## Gallus gallus Origin recognition complex subunit 3 (ORC3)

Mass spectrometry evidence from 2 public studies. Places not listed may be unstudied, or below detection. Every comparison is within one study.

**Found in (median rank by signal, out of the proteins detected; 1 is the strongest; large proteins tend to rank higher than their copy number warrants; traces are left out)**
  DT40 cells — rank 1800 of 4100 (1 study)
  bursa of Fabricius (Gallus gallus with Reticuloendotheliosis virus) — rank 3900 of 5600 (1 study)

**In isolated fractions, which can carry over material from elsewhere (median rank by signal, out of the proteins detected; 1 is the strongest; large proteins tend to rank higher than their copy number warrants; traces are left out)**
  DT40 cells, chromatin — rank 1500 of 5700 (1 study)